Title: calB – Probable coniferyl aldehyde dehydrogenase, Pseudomonas aeruginosa

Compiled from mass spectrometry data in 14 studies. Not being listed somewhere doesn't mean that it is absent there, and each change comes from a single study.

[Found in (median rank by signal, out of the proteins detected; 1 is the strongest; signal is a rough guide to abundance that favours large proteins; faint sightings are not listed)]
cultured cells (Pseudomonas aeruginosa with Pseudomonas phage WCHPA-P1): #440 of 3400 (1 study)
cultured cells: #1000 of 2800 (10 studies, middle half 760 to 1300)
cultured cells (Pseudomonas aeruginosa with Pseudomonas phage phiKZ): #1400 of 3000 (2 studies, 1300 to 1600)

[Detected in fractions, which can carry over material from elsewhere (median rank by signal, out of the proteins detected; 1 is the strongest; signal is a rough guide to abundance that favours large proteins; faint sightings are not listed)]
cultured cells, membranes: #680 of 3600 (1 study)

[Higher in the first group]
24 h biofilms of Pseudomonas aeruginosa clinical isolate (parent strain); chlorhexidine-adapted strain vs parent strain: 16x (n=3)
Pseudomonas aeruginosa clinical isolate LESB58 grown in cation-adjusted Mueller-Hinton broth; aztreonam (4 h) vs untreated 4 h control: 1.7x (n=4)
Pseudomonas aeruginosa PAO1 cells; 10 µM D3 vs DMSO: 4.1x (n=4)

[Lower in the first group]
Pseudomonas aeruginosa cultured in LB medium to early stationary phase; oxaborole-resistant mutant 11 vs wild type: 1.8x (n=4)

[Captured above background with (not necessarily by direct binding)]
streptavidin enrichments of D3 probe-labelled proteins from Pseudomonas aeruginosa PAO1 cells; 50 µM D3 probe enrichment vs DMSO: 4x (n=4)
streptavidin enrichments of D3 probe-labelled proteins from Pseudomonas aeruginosa PAO1 cells; 100 µM D3 probe enrichment vs DMSO: 2x (n=4)